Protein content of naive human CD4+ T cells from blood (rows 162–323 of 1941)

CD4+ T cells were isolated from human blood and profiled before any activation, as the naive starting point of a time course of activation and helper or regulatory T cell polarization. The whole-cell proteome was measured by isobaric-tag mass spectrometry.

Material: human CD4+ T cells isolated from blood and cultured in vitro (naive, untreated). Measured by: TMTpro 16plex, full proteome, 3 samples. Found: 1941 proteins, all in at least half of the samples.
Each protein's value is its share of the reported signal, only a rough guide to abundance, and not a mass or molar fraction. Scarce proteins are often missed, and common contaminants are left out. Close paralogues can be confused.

| symbol | protein id | amount (ppm) | seen in |
| --- | --- | --- | --- |
| ATP5F1B | P06576 | 1200 | 3/3 |
| S100A4 | P26447 | 1200 | 3/3 |
| RPL6 | Q02878 | 1200 | 3/3 |
| RPL10A | P62906 | 1200 | 3/3 |
| SLC25A5 | P05141 | 1200 | 3/3 |
| EIF4A1 | P60842 | 1200 | 3/3 |
| TUBA1C | Q9BQE3 | 1200 | 3/3 |
| TUBA4A | P68366 | 1200 | 3/3 |
| GDI2 | P50395 | 1200 | 3/3 |
| LRPPRC | P42704 | 1200 | 3/3 |
| RPL7 | P18124 | 1200 | 3/3 |
| PTBP1 | P26599 | 1200 | 3/3 |
| HNRNPCL3 | B7ZW38 | 1200 | 3/3 |
| MCM7 | P33993 | 1200 | 3/3 |
| RPL28 | P46779 | 1100 | 3/3 |
| HNRNPD | Q14103 | 1100 | 3/3 |
| MATR3 | P43243 | 1100 | 3/3 |
| RPL13 | P26373 | 1100 | 3/3 |
| RPLP0 | P05388 | 1100 | 3/3 |
| NUMA1 | Q14980 | 1100 | 3/3 |
| THRAP3 | Q9Y2W1 | 1100 | 3/3 |
| SLC25A6 | P12236 | 1100 | 3/3 |
| LIG1 | P18858 | 1100 | 3/3 |
| SRSF6 | Q13247 | 1100 | 3/3 |
| LDHA | P00338 | 1100 | 3/3 |
| HNRNPUL2 | Q1KMD3 | 1100 | 3/3 |
| SH3BGRL3 | Q9H299 | 1100 | 3/3 |
| EIF4B | P23588 | 1100 | 3/3 |
| SNRNP200 | O75643 | 1100 | 3/3 |
| RAN | P62826 | 1100 | 3/3 |
| SUMO2 | P61956 | 1100 | 3/3 |
| TPM3 | P06753 | 1100 | 3/3 |
| CAPZB | P47756 | 1100 | 3/3 |
| STAT1 | P42224 | 1100 | 3/3 |
| NOP56 | O00567 | 1100 | 3/3 |
| RACK1 | P63244 | 1100 | 3/3 |
| SEPTIN9 | Q9UHD8 | 1100 | 3/3 |
| A1BG | P04217 | 1100 | 3/3 |
| CORO1C | Q9ULV4 | 1000 | 3/3 |
| SF3B3 | Q15393 | 1000 | 3/3 |
| ACTN4 | O43707 | 1000 | 3/3 |
| SSB | P05455 | 1000 | 3/3 |
| ANXA11 | P50995 | 1000 | 3/3 |
| COTL1 | Q14019 | 1000 | 3/3 |
| PARK7 | Q99497 | 1000 | 3/3 |
| HADHA | P40939 | 1000 | 3/3 |
| PHB1 | P35232 | 1000 | 3/3 |
| TMOD3 | Q9NYL9 | 1000 | 3/3 |
| ITGB2 | P05107 | 1000 | 3/3 |
| PA2G4 | Q9UQ80 | 1000 | 3/3 |
| ARPC4 | P59998 | 1000 | 3/3 |
| P4HB | P07237 | 1000 | 3/3 |
| SRSF1 | Q07955 | 1000 | 3/3 |
| CS | O75390 | 990 | 3/3 |
| TRIM28 | Q13263 | 980 | 3/3 |
| TPM4 | P67936 | 980 | 3/3 |
| KHSRP | Q92945 | 980 | 3/3 |
| PSME1 | Q06323 | 980 | 3/3 |
| ALDOC | P09972 | 980 | 3/3 |
| TUBA1A | Q71U36 | 970 | 2/3 |
| MCM3 | P25205 | 960 | 3/3 |
| HADHB | P55084 | 960 | 3/3 |
| MCM2 | P49736 | 960 | 3/3 |
| RPL8 | P62917 | 960 | 3/3 |
| AIP | O00170 | 950 | 3/3 |
| RPS10 | P46783 | 950 | 3/3 |
| LASP1 | Q14847 | 940 | 3/3 |
| HP1BP3 | Q5SSJ5 | 940 | 3/3 |
| TOP2A | P11388 | 940 | 3/3 |
| HSPE1 | P61604 | 930 | 3/3 |
| TRA2B | P62995 | 920 | 3/3 |
| ACLY | P53396 | 920 | 3/3 |
| MYO1G | B0I1T2 | 920 | 3/3 |
| DYNC1H1 | Q14204 | 920 | 3/3 |
| GART | P22102 | 910 | 3/3 |
| ATP5PO | P48047 | 910 | 3/3 |
| RNF213 | Q63HN8 | 910 | 3/3 |
| AHCY | P23526 | 910 | 3/3 |
| SEPTIN6 | Q14141 | 910 | 3/3 |
| EIF4G1 | Q04637 | 910 | 3/3 |
| IL16 | Q14005 | 910 | 3/3 |
| AARS1 | P49588 | 900 | 3/3 |
| ARHGDIA | P52565 | 900 | 3/3 |
| KRT8 | P05787 | 900 | 2/3 |
| CAND1 | Q86VP6 | 900 | 3/3 |
| ECH1 | Q13011 | 900 | 3/3 |
| SERBP1 | Q8NC51 | 890 | 3/3 |
| SMC1A | Q14683 | 890 | 3/3 |
| MTHFD1 | P11586 | 890 | 3/3 |
| POTEJ | P0CG39 | 890 | 3/3 |
| DDX1 | Q92499 | 880 | 3/3 |
| PPIB | P23284 | 870 | 3/3 |
| YWHAH | Q04917 | 870 | 3/3 |
| CANX | P27824 | 870 | 3/3 |
| EIF4A2 | Q14240 | 860 | 3/3 |
| LBR | Q14739 | 860 | 3/3 |
| PSMA1 | P25786 | 860 | 3/3 |
| ACTR2 | P61160 | 860 | 3/3 |
| DDX21 | Q9NR30 | 850 | 3/3 |
| VDAC1 | P21796 | 840 | 3/3 |
| RAB8A | P61006 | 840 | 3/3 |
| DDX39A | O00148 | 840 | 3/3 |
| MGMT | P16455 | 840 | 3/3 |
| ESYT1 | Q9BSJ8 | 840 | 3/3 |
| CNN2 | Q99439 | 840 | 3/3 |
| STMN1 | P16949 | 840 | 3/3 |
| ANXA7 | P20073 | 840 | 3/3 |
| HSPA4 | P34932 | 830 | 3/3 |
| RPS19 | P39019 | 830 | 3/3 |
| ALDH1A1 | P00352 | 830 | 2/3 |
| IMPDH2 | P12268 | 830 | 3/3 |
| RPSA | P08865 | 830 | 3/3 |
| KHDRBS1 | Q07666 | 830 | 3/3 |
| PSIP1 | O75475 | 820 | 3/3 |
| EIF5A | P63241 | 810 | 3/3 |
| RHOG | P84095 | 810 | 3/3 |
| LSP1 | P33241 | 810 | 3/3 |
| GBP2 | P32456 | 810 | 3/3 |
| HNRNPH1 | P31943 | 810 | 3/3 |
| RPA1 | P27694 | 810 | 3/3 |
| TOP1 | P11387 | 800 | 3/3 |
| RPS11 | P62280 | 800 | 3/3 |
| HSPH1 | Q92598 | 800 | 3/3 |
| TPR | P12270 | 790 | 3/3 |
| SUB1 | P53999 | 790 | 3/3 |
| CSDE1 | O75534 | 790 | 3/3 |
| RPL14 | P50914 | 790 | 3/3 |
| RAB8B | Q92930 | 780 | 3/3 |
| RPL15 | P61313 | 780 | 3/3 |
| SAFB | Q15424 | 780 | 3/3 |
| SMARCA5 | O60264 | 770 | 3/3 |
| EPRS1 | P07814 | 760 | 3/3 |
| DLD | P09622 | 760 | 3/3 |
| SARNP | P82979 | 760 | 3/3 |
| RNH1 | P13489 | 760 | 3/3 |
| TMPO | P42166 | 760 | 3/3 |
| PFKP | Q01813 | 750 | 3/3 |
| FH | P07954 | 750 | 3/3 |
| TUFM | P49411 | 740 | 3/3 |
| RPL12 | P30050 | 740 | 3/3 |
| COPA | P53621 | 740 | 3/3 |
| HDGF | P51858 | 730 | 3/3 |
| RAB1A | P62820 | 730 | 3/3 |
| APEX1 | P27695 | 730 | 3/3 |
| LUC7L2 | Q9Y383 | 730 | 3/3 |
| HLA-C | P10321 | 730 | 3/3 |
| VDAC3 | Q9Y277 | 720 | 3/3 |
| SRSF4 | Q08170 | 720 | 3/3 |
| SF3B1 | O75533 | 720 | 3/3 |
| PRDX6 | P30041 | 720 | 3/3 |
| ANXA5 | P08758 | 720 | 3/3 |
| LTA4H | P09960 | 720 | 3/3 |
| ETFA | P13804 | 720 | 3/3 |
| RPL21 | P46778 | 720 | 3/3 |
| HNRNPF | P52597 | 720 | 3/3 |
| PRPF8 | Q6P2Q9 | 720 | 3/3 |
| U2AF2 | P26368 | 720 | 3/3 |
| PCNA | P12004 | 710 | 3/3 |
| RPL17 | P18621 | 710 | 3/3 |
| CACYBP | Q9HB71 | 710 | 3/3 |
| GBP1 | P32455 | 710 | 3/3 |
| HNRNPDL | O14979 | 710 | 3/3 |